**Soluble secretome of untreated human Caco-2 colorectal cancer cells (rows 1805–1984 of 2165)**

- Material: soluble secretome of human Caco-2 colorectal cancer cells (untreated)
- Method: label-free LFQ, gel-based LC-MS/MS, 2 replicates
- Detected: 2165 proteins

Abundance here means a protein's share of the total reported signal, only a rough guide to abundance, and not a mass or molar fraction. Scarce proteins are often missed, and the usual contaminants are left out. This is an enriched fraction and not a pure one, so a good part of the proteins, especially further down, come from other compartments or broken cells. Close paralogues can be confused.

PPM1G (Protein phosphatase 1G) [O15355]: 11 ppm, found in 1 of 2, usual location: cytoplasm and membrane; GALNT7 (N-acetylgalactosaminyltransferase 7) [Q86SF2]: 11 ppm, usual location: Golgi; PTPRM (Receptor-type tyrosine-protein phosphatase mu) [P28827]: 11 ppm, found in 1 of 2, usual location: cell membrane; ESYT1 (Extended synaptotagmin-1) [Q9BSJ8]: 11 ppm, found in 1 of 2, usual location: endoplasmic reticulum and cell membrane; STAT3 (Signal transducer and activator of transcription 3) [P40763]: 10 ppm, found in 1 of 2, usual location: cytoplasm and nucleus; BAG3 (BAG family molecular chaperone regulator 3) [O95817]: 10 ppm, found in 1 of 2, usual location: nucleus and cytoplasm; ACYP1 (Acylphosphatase-1) [P07311]: 10 ppm, found in 1 of 2; PFKL (ATP-dependent 6-phosphofructokinase, liver type) [P17858]: 10 ppm, found in 1 of 2, usual location: cytoplasm; SYMPK (Symplekin) [Q92797]: 10 ppm, found in 1 of 2, usual location: cytoplasm and cytoskeleton; EPS15L1 (Epidermal growth factor receptor substrate 15-like 1) [Q9UBC2]: 10 ppm, usual location: cell membrane and nucleus; DBN1 (Drebrin) [Q16643]: 10 ppm, found in 1 of 2, usual location: cytoplasm and cell projection; CDK7/DCLK3 (Cyclin-dependent kinase 7) [P50613]: 10 ppm, usual location: nucleus and cytoplasm; HPN (Serine protease hepsin) [P05981]: 10 ppm, found in 1 of 2, usual location: cell membrane and apical cell membrane; BST2 (Bone marrow stromal antigen 2) [Q10589]: 10 ppm, found in 1 of 2, usual location: Golgi and cell membrane; LRRC20 (Leucine-rich repeat-containing protein 20) [Q8TCA0]: 10 ppm, found in 1 of 2; SNRPG/SNRPGP15 (Small nuclear ribonucleoprotein G) [P62308]: 10 ppm, found in 1 of 2, usual location: cytoplasm and cytosol; PCYT2 (Ethanolamine-phosphate cytidylyltransferase) [Q99447]: 10 ppm, found in 1 of 2; CNTFR (Ciliary neurotrophic factor receptor subunit alpha) [P26992]: 9.9 ppm, usual location: cell membrane; CD46 (Membrane cofactor protein) [P15529]: 9.9 ppm, found in 1 of 2, usual location: cytoplasmic vesicle and secretory vesicle; PLA2G2A (Phospholipase A2, membrane associated) [P14555]: 9.8 ppm, found in 1 of 2, usual location: secreted and cell membrane; FAM136A (Protein FAM136A) [Q96C01]: 9.8 ppm, found in 1 of 2; GLTP (Glycolipid transfer protein) [Q9NZD2]: 9.8 ppm, found in 1 of 2, usual location: cytoplasm; CDK5 (Cyclin-dependent kinase 5) [Q00535]: 9.7 ppm, found in 1 of 2, usual location: cytoplasm and nucleus.
CBX5 (Chromobox protein homolog 5) [P45973]: 9.7 ppm, found in 1 of 2, usual location: nucleus and chromosome; EIF1 (Eukaryotic translation initiation factor 1) [P41567]: 9.7 ppm, found in 1 of 2, usual location: cytoplasm; XPOT (Exportin-T) [O43592]: 9.6 ppm, found in 1 of 2, usual location: nucleus and cytoplasm; MRE11 (Double-strand break repair protein MRE11) [P49959]: 9.6 ppm, found in 1 of 2, usual location: nucleus and chromosome; EPHX1 (Epoxide hydrolase 1) [P07099]: 9.5 ppm, found in 1 of 2, usual location: microsome membrane and endoplasmic reticulum; SMU1 (WD40 repeat-containing protein SMU1) [Q2TAY7]: 9.5 ppm, found in 1 of 2, usual location: cytoplasm and nucleus; GIPC1 (PDZ domain-containing protein GIPC1) [O14908]: 9.5 ppm, found in 1 of 2, usual location: cytoplasm and membrane; ENDOD1 (Endonuclease domain-containing 1 protein) [O94919]: 9.5 ppm, found in 1 of 2, usual location: secreted; PGPEP1 (Pyroglutamyl-peptidase 1) [Q9NXJ5]: 9.4 ppm, found in 1 of 2, usual location: cytoplasm; TMPRSS6 (Transmembrane protease serine 6) [Q8IU80]: 9.4 ppm, found in 1 of 2, usual location: cell membrane; SORBS1 (Sorbin and SH3 domain-containing protein 1) [Q9BX66]: 9.4 ppm, found in 1 of 2, usual location: cell junction and adherens junction; EXT1/EXTL1 (Exostosin-1) [Q16394]: 9.4 ppm, usual location: Golgi and endoplasmic reticulum; GTF2F1 (General transcription factor IIF subunit 1) [P35269]: 9.4 ppm, found in 1 of 2, usual location: nucleus; MAN2B2 (Epididymis-specific alpha-mannosidase) [Q9Y2E5]: 9.4 ppm, found in 1 of 2, usual location: secreted; CRYZL1 (Quinone oxidoreductase-like protein 1) [O95825]: 9.4 ppm, found in 1 of 2, usual location: early endosome; ATP6V1D (V-type proton ATPase subunit D) [Q9Y5K8]: 9.4 ppm, found in 1 of 2, usual location: membrane and cytoplasmic vesicle; PACSIN3 (Protein kinase C and casein kinase substrate in neurons protein 3) [Q9UKS6]: 9.3 ppm, usual location: cytoplasm and cell membrane; PPAT (Amidophosphoribosyltransferase) [Q06203]: 9.3 ppm, found in 1 of 2; SDHA (Succinate dehydrogenase [ubiquinone] flavoprotein subunit, mitochondrial) [P31040]: 9.2 ppm, found in 1 of 2, usual location: mitochondrion; RRM1 (Ribonucleoside-diphosphate reductase large subunit) [P23921]: 9.2 ppm, found in 1 of 2, usual location: cytoplasm; NUDT1 (Oxidized purine nucleoside triphosphate hydrolase) [P36639]: 9.2 ppm, found in 1 of 2, usual location: cytoplasm and cytosol; PRPF31 (U4/U6 small nuclear ribonucleoprotein Prp31) [Q8WWY3]: 9.2 ppm, found in 1 of 2, usual location: nucleus and cajal body; PDLIM2 (PDZ and LIM domain protein 2) [Q96JY6]: 9.1 ppm, found in 1 of 2, usual location: cytoplasm and nucleus.
PPA2 (Inorganic pyrophosphatase 2, mitochondrial) [Q9H2U2]: 9.1 ppm, found in 1 of 2, usual location: mitochondrion; CTPS1 (CTP synthase 1) [P17812]: 9.1 ppm, found in 1 of 2, usual location: cytoplasm and cytosol; RAB5B (Ras-related protein Rab-5B) [P61020]: 9.1 ppm, found in 1 of 2, usual location: cell membrane and early endosome membrane; TPMT (Thiopurine S-methyltransferase) [P51580]: 9.1 ppm, found in 1 of 2, usual location: cytoplasm; DHX36 (ATP-dependent DNA/RNA helicase DHX36) [Q9H2U1]: 9.1 ppm, usual location: nucleus and cytoplasm; PPIL4 (Peptidyl-prolyl cis-trans isomerase-like 4) [Q8WUA2]: 9.1 ppm, found in 1 of 2, usual location: nucleus; NELFA (Negative elongation factor A) [Q9H3P2]: 9 ppm, found in 1 of 2, usual location: nucleus; IWS1 (Protein IWS1 homolog) [Q96ST2]: 9 ppm, found in 1 of 2, usual location: nucleus; ABHD10 (Palmitoyl-protein thioesterase ABHD10, mitochondrial) [Q9NUJ1]: 9 ppm, found in 1 of 2, usual location: mitochondrion; TAX1BP3 (Tax1-binding protein 3) [O14907]: 8.9 ppm, found in 1 of 2, usual location: cytoplasm and nucleus; GAMT (Guanidinoacetate N-methyltransferase) [Q14353]: 8.9 ppm, found in 1 of 2; SEC23IP (SEC23-interacting protein) [Q9Y6Y8]: 8.9 ppm, found in 1 of 2, usual location: cytoplasmic vesicle and copii-coated vesicle membrane; ARL3 (ADP-ribosylation factor-like protein 3) [P36405]: 8.9 ppm, found in 1 of 2, usual location: Golgi and cytoplasm; SERPINA3 (Alpha-1-antichymotrypsin) [P01011]: 8.8 ppm, found in 1 of 2, usual location: secreted; RSU1 (Ras suppressor protein 1) [Q15404]: 8.8 ppm, found in 1 of 2; NAAA (N-acylethanolamine-hydrolyzing acid amidase) [Q02083]: 8.8 ppm, found in 1 of 2, usual location: lysosome and membrane; SETD3 (Actin-histidine N-methyltransferase) [Q86TU7]: 8.8 ppm, usual location: cytoplasm and nucleus; APPL2 (DCC-interacting protein 13-beta) [Q8NEU8]: 8.8 ppm, found in 1 of 2, usual location: early endosome membrane and nucleus; PTPRJ (Receptor-type tyrosine-protein phosphatase eta) [Q12913]: 8.7 ppm, found in 1 of 2, usual location: cell membrane and cell projection; IARS2 (Isoleucine--tRNA ligase, mitochondrial) [Q9NSE4]: 8.7 ppm, found in 1 of 2, usual location: mitochondrion; VPS36 (Vacuolar protein-sorting-associated protein 36) [Q86VN1]: 8.7 ppm, found in 1 of 2, usual location: cytoplasm and endosome; CDHR2 (Cadherin-related family member 2) [Q9BYE9]: 8.7 ppm, found in 1 of 2, usual location: apical cell membrane and cell projection; LIPC (Hepatic triacylglycerol lipase) [P11150]: 8.7 ppm, found in 1 of 2, usual location: secreted.
LUC7L (Putative RNA-binding protein Luc7-like 1) [Q9NQ29]: 8.7 ppm; SCARB2 (Lysosome membrane protein 2) [Q14108]: 8.7 ppm, found in 1 of 2, usual location: lysosome; SEPTIN8 (Septin-8) [Q92599]: 8.6 ppm, found in 1 of 2, usual location: cytoplasm and cytoskeleton; SAAL1 (Protein SAAL1) [Q96ER3]: 8.6 ppm, found in 1 of 2, usual location: nucleus; U2SURP (U2 snRNP-associated SURP motif-containing protein) [O15042]: 8.6 ppm, found in 1 of 2, usual location: nucleus; ASGR1 (Asialoglycoprotein receptor 1) [P07306]: 8.5 ppm, found in 1 of 2, usual location: membrane and secreted; GINS4 (DNA replication complex GINS protein SLD5) [Q9BRT9]: 8.5 ppm, found in 1 of 2, usual location: nucleus and chromosome; UBQLN1 (Ubiquilin-1) [Q9UMX0]: 8.5 ppm, found in 1 of 2, usual location: cytoplasm and nucleus; CGREF1 (Cell growth regulator with EF hand domain protein 1) [Q99674]: 8.5 ppm, usual location: secreted; GLTPD2 (Glycolipid transfer protein domain-containing protein 2) [A6NH11]: 8.5 ppm, found in 1 of 2; ILKAP (Integrin-linked kinase-associated serine/threonine phosphatase 2C) [Q9H0C8]: 8.5 ppm, found in 1 of 2, usual location: cytoplasm; NAE1 (NEDD8-activating enzyme E1 regulatory subunit) [Q13564]: 8.5 ppm, found in 1 of 2, usual location: cell membrane; LYAR (Cell growth-regulating nucleolar protein) [Q9NX58]: 8.4 ppm, found in 1 of 2, usual location: nucleus and nucleolus; C1GALT1C1 (C1GALT1-specific chaperone 1) [Q96EU7]: 8.4 ppm, found in 1 of 2, usual location: membrane; EPB41L1 (Band 4.1-like protein 1) [Q9H4G0]: 8.4 ppm, found in 1 of 2, usual location: cytoplasm and cytoskeleton; GALK2 (N-acetylgalactosamine kinase) [Q01415]: 8.4 ppm, found in 1 of 2; COL6A2 (Collagen alpha-2(VI) chain) [P12110]: 8.4 ppm, found in 1 of 2, usual location: secreted and extracellular space; DDX21/DDX50 (Nucleolar RNA helicase 2) [Q9NR30]: 8.3 ppm, found in 1 of 2, usual location: nucleus and nucleolus; IGSF9 (Protein turtle homolog A) [Q9P2J2]: 8.3 ppm, found in 1 of 2, usual location: cell membrane and synapse; CHLSN (Protein cholesin) [Q9BRJ6]: 8.3 ppm, found in 1 of 2, usual location: secreted; GOLGA3 (Golgin subfamily A member 3) [Q08378]: 8.3 ppm, found in 1 of 2, usual location: cytoplasm and Golgi; DYNC1LI2 (Cytoplasmic dynein 1 light intermediate chain 2) [O43237]: 8.3 ppm, found in 1 of 2, usual location: cytoplasm and cytoskeleton; C1QBP (Complement component 1 Q subcomponent-binding protein, mitochondrial) [Q07021]: 8.2 ppm, found in 1 of 2, usual location: mitochondrion and nucleus.
ATP6V1H (V-type proton ATPase subunit H) [Q9UI12]: 8.2 ppm, found in 1 of 2, usual location: cytoplasmic vesicle and clathrin-coated vesicle membrane; ISG20 (Interferon-stimulated gene 20 kDa protein) [Q96AZ6]: 8.2 ppm, found in 1 of 2, usual location: nucleus and nucleolus; ANPEP (Aminopeptidase N) [P15144]: 8.2 ppm, found in 1 of 2, usual location: cell membrane; PLAU (Urokinase-type plasminogen activator) [P00749]: 8.2 ppm, found in 1 of 2, usual location: secreted; UBR4 (E3 ubiquitin-protein ligase UBR4) [Q5T4S7]: 8.2 ppm, found in 1 of 2, usual location: cytoplasm and cytoskeleton; ASPH (Aspartyl/asparaginyl beta-hydroxylase) [Q12797]: 8.1 ppm, found in 1 of 2, usual location: endoplasmic reticulum and sarcoplasmic reticulum membrane; FAM98A (Protein FAM98A) [Q8NCA5]: 8.1 ppm, found in 1 of 2; LSM12 (Protein LSM12) [Q3MHD2]: 8.1 ppm, found in 1 of 2, usual location: cytoplasm; ASNS (Asparagine synthetase [glutamine-hydrolyzing]) [P08243]: 8.1 ppm, found in 1 of 2; ARFGEF2 (Brefeldin A-inhibited guanine nucleotide-exchange protein 2) [Q9Y6D5]: 8.1 ppm, found in 1 of 2, usual location: cytoplasm and membrane; IPO11 (Importin-11) [Q9UI26]: 8.1 ppm, usual location: cytoplasm and nucleus; FUT11 (GDP-fucose protein O-fucosyltransferase 4) [Q495W5]: 7.9 ppm, found in 1 of 2, usual location: endoplasmic reticulum; TPK1 (Thiamine pyrophosphokinase 1) [Q9H3S4]: 7.9 ppm, found in 1 of 2; UTRN (Utrophin) [P46939]: 7.8 ppm, found in 1 of 2, usual location: postsynaptic cell membrane and cytoplasm; KDM1A (Lysine-specific histone demethylase 1A) [O60341]: 7.8 ppm, found in 1 of 2, usual location: nucleus and chromosome; MKI67 (Proliferation marker protein Ki-67) [P46013]: 7.7 ppm, found in 1 of 2, usual location: chromosome and nucleus; ETFA (Electron transfer flavoprotein subunit alpha, mitochondrial) [P13804]: 7.7 ppm, found in 1 of 2, usual location: mitochondrion; RPL21 (Large ribosomal subunit protein eL21) [P46778]: 7.7 ppm, found in 1 of 2, usual location: cytoplasm and cytosol; MRI1 (Methylthioribose-1-phosphate isomerase) [Q9BV20]: 7.6 ppm, found in 1 of 2, usual location: nucleus and cytoplasm; RNF114 (E3 ubiquitin-protein ligase RNF114) [Q9Y508]: 7.6 ppm, found in 1 of 2, usual location: cytoplasm and nucleus; RBM26 (RNA-binding protein 26) [Q5T8P6]: 7.6 ppm, found in 1 of 2; POLD1 (DNA polymerase delta catalytic subunit) [P28340]: 7.6 ppm, usual location: nucleus; SERBP1 (SERPINE1 mRNA-binding protein 1) [Q8NC51]: 7.5 ppm, found in 1 of 2, usual location: cytoplasm and nucleus.
RAB4A (Ras-related protein Rab-4A) [P20338]: 7.5 ppm, found in 1 of 2, usual location: membrane and cytoplasm; TUBB3 (Tubulin beta-3 chain) [Q13509]: 7.5 ppm, found in 1 of 2, usual location: cytoplasm and cytoskeleton; FN3KRP (Ketosamine-3-kinase) [Q9HA64]: 7.5 ppm, found in 1 of 2; ABCF1 (ATP-binding cassette sub-family F member 1) [Q8NE71]: 7.4 ppm, found in 1 of 2, usual location: cytoplasm and nucleus; UBE3A (Ubiquitin-protein ligase E3A) [Q05086]: 7.4 ppm, found in 1 of 2, usual location: cytoplasm and nucleus; LAMTOR2 (Ragulator complex protein LAMTOR2) [Q9Y2Q5]: 7.4 ppm, found in 1 of 2, usual location: late endosome membrane and lysosome; IPO4 (Importin-4) [Q8TEX9]: 7.4 ppm, found in 1 of 2, usual location: cytoplasm and nucleus; SNTB1 (Beta-1-syntrophin) [Q13884]: 7.4 ppm, found in 1 of 2, usual location: cell membrane and sarcolemma; PRPSAP2 (Phosphoribosyl pyrophosphate synthase-associated protein 2) [O60256]: 7.3 ppm, found in 1 of 2; ACIN1 (Apoptotic chromatin condensation inducer in the nucleus) [Q9UKV3]: 7.3 ppm, found in 1 of 2, usual location: nucleus and nucleoplasm; SSU72 (RNA polymerase II subunit A C-terminal domain phosphatase SSU72) [Q9NP77]: 7.3 ppm, found in 1 of 2, usual location: nucleus and cytoplasm; RNASEH2B (Ribonuclease H2 subunit B) [Q5TBB1]: 7.3 ppm, found in 1 of 2, usual location: nucleus; H6PD (GDH/6PGL endoplasmic bifunctional protein) [O95479]: 7.3 ppm, found in 1 of 2, usual location: endoplasmic reticulum; PGAM5 (Serine/threonine-protein phosphatase PGAM5, mitochondrial) [Q96HS1]: 7.2 ppm, found in 1 of 2, usual location: mitochondrion; PFDN4 (Prefoldin subunit 4) [Q9NQP4]: 7.2 ppm, found in 1 of 2, usual location: nucleus and cytoplasm; PAAF1 (Proteasomal ATPase-associated factor 1) [Q9BRP4]: 7.2 ppm, found in 1 of 2; NUDT2 (Bis(5'-nucleosyl)-tetraphosphatase [asymmetrical]) [P50583]: 7.2 ppm, found in 1 of 2; SUCLA2 (Succinate--CoA ligase [ADP-forming] subunit beta, mitochondrial) [Q9P2R7]: 7.1 ppm, found in 1 of 2, usual location: mitochondrion; RABGGTA (Geranylgeranyl transferase type-2 subunit alpha) [Q92696]: 7.1 ppm, found in 1 of 2; ATP6V1C1 (V-type proton ATPase subunit C 1) [P21283]: 7.1 ppm, found in 1 of 2, usual location: cytoplasmic vesicle and secretory vesicle; TNFRSF1A (Tumor necrosis factor receptor superfamily member 1A) [P19438]: 7.1 ppm, found in 1 of 2, usual location: cell membrane and Golgi; SKIC3 (Superkiller complex protein 3) [Q6PGP7]: 7.1 ppm, found in 1 of 2, usual location: cytoplasm and nucleus; ADA (Adenosine deaminase) [P00813]: 7.1 ppm, found in 1 of 2, usual location: cell membrane and cell junction.
GOLGB1 (Golgin subfamily B member 1) [Q14789]: 7.1 ppm, usual location: Golgi; PPIE (Peptidyl-prolyl cis-trans isomerase E) [Q9UNP9]: 7 ppm, found in 1 of 2, usual location: nucleus; DNM1L (Dynamin-1-like protein) [O00429]: 7 ppm, found in 1 of 2, usual location: cytoplasm and cytosol; CDK2/CDK3/CDK15 (Cyclin-dependent kinase 2) [P24941]: 7 ppm, found in 1 of 2, usual location: cytoplasm and cytoskeleton; TCAF1 (TRPM8 channel-associated factor 1) [Q9Y4C2]: 7 ppm, found in 1 of 2, usual location: cell membrane; GAPVD1 (GTPase-activating protein and VPS9 domain-containing protein 1) [Q14C86]: 7 ppm, found in 1 of 2, usual location: membrane and endosome; DNAJC10 (DnaJ homolog subfamily C member 10) [Q8IXB1]: 7 ppm, usual location: endoplasmic reticulum; TIMM13 (Mitochondrial import inner membrane translocase subunit Tim13) [Q9Y5L4]: 7 ppm, found in 1 of 2, usual location: mitochondrion; SEMA4C (Semaphorin-4C) [Q9C0C4]: 7 ppm, found in 1 of 2, usual location: postsynaptic density membrane and cytoplasmic vesicle; RNASEH2C (Ribonuclease H2 subunit C) [Q8TDP1]: 7 ppm, found in 1 of 2, usual location: nucleus; PUS1 (Pseudouridylate synthase 1 homolog) [Q9Y606]: 6.9 ppm, found in 1 of 2, usual location: mitochondrion and nucleus; TNKS1BP1 (182 kDa tankyrase-1-binding protein) [Q9C0C2]: 6.8 ppm, usual location: nucleus and cytoplasm; RAD21/RAD21L1 (Double-strand-break repair protein rad21 homolog) [O60216]: 6.8 ppm, found in 1 of 2, usual location: nucleus and chromosome; BUD31 (Protein BUD31 homolog) [P41223]: 6.8 ppm, found in 1 of 2, usual location: nucleus; INTS14 (Integrator complex subunit 14) [Q96SY0]: 6.7 ppm, found in 1 of 2, usual location: nucleus; UAP1 (UDP-N-acetylhexosamine pyrophosphorylase) [Q16222]: 6.7 ppm, found in 1 of 2, usual location: cytoplasm and cytosol; TTC38 (Tetratricopeptide repeat protein 38) [Q5R3I4]: 6.7 ppm, found in 1 of 2; LARS1 (Leucine--tRNA ligase, cytoplasmic) [Q9P2J5]: 6.6 ppm, found in 1 of 2, usual location: cytoplasm; SNW1 (SNW domain-containing protein 1) [Q13573]: 6.6 ppm, found in 1 of 2, usual location: nucleus; TIMP4 (Metalloproteinase inhibitor 4) [Q99727]: 6.6 ppm, found in 1 of 2, usual location: secreted; SNRPC (U1 small nuclear ribonucleoprotein C) [P09234]: 6.5 ppm, found in 1 of 2, usual location: nucleus; ERC1/ERC2 (ELKS/Rab6-interacting/CAST family member 1) [Q8IUD2]: 6.5 ppm, usual location: cytoplasm and cytoskeleton; GOLIM4 (Golgi integral membrane protein 4) [O00461]: 6.5 ppm, found in 1 of 2, usual location: Golgi and endosome membrane.
HSD17B10 (3-hydroxyacyl-CoA dehydrogenase type-2) [Q99714]: 6.5 ppm, found in 1 of 2, usual location: mitochondrion; EXOSC1 (Exosome complex component CSL4) [Q9Y3B2]: 6.5 ppm, found in 1 of 2, usual location: nucleus and nucleolus; IRF2BP2 (Interferon regulatory factor 2-binding protein 2) [Q7Z5L9]: 6.4 ppm, found in 1 of 2, usual location: cytoplasm and nucleus; COPS7A (COP9 signalosome complex subunit 7a) [Q9UBW8]: 6.4 ppm, found in 1 of 2, usual location: cytoplasm and nucleus; USP10 (Ubiquitin carboxyl-terminal hydrolase 10) [Q14694]: 6.4 ppm, found in 1 of 2, usual location: cytoplasm and nucleus; GCNT2 (N-acetyllactosaminide beta-1,6-N-acetylglucosaminyl-transferase) [Q8N0V5]: 6.4 ppm, found in 1 of 2, usual location: Golgi; AP3M1 (AP-3 complex subunit mu-1) [Q9Y2T2]: 6.4 ppm, found in 1 of 2, usual location: Golgi and cytoplasmic vesicle membrane; UBA6 (Ubiquitin-like modifier-activating enzyme 6) [A0AVT1]: 6.4 ppm, found in 1 of 2; BCLAF1 (Bcl-2-associated transcription factor 1) [Q9NYF8]: 6.4 ppm, found in 1 of 2, usual location: cytoplasm and nucleus; MPI (Mannose-6-phosphate isomerase) [P34949]: 6.4 ppm, found in 1 of 2, usual location: cytoplasm; LRPPRC (Leucine-rich PPR motif-containing protein, mitochondrial) [P42704]: 6.3 ppm, found in 1 of 2, usual location: mitochondrion and nucleus; NOP58 (Nucleolar protein 58) [Q9Y2X3]: 6.3 ppm, usual location: nucleus and nucleolus; DHRS2 (Dehydrogenase/reductase SDR family member 2, mitochondrial) [Q13268]: 6.3 ppm, found in 1 of 2, usual location: mitochondrion and nucleus; ACO2 (Aconitate hydratase, mitochondrial) [Q99798]: 6.3 ppm, found in 1 of 2, usual location: mitochondrion; EML2 (Echinoderm microtubule-associated protein-like 2) [O95834]: 6.3 ppm, found in 1 of 2, usual location: cytoplasm and cytoskeleton; SRP72 (Signal recognition particle subunit SRP72) [O76094]: 6.3 ppm, found in 1 of 2, usual location: cytoplasm and endoplasmic reticulum; DST (Dystonin) [Q03001]: 6.2 ppm, found in 1 of 2, usual location: cytoplasm and cytoskeleton; COA6 (Cytochrome c oxidase assembly factor 6 homolog) [Q5JTJ3]: 6.2 ppm, found in 1 of 2, usual location: mitochondrion; CPSF3 (Cleavage and polyadenylation specificity factor subunit 3) [Q9UKF6]: 6.2 ppm, found in 1 of 2, usual location: nucleus.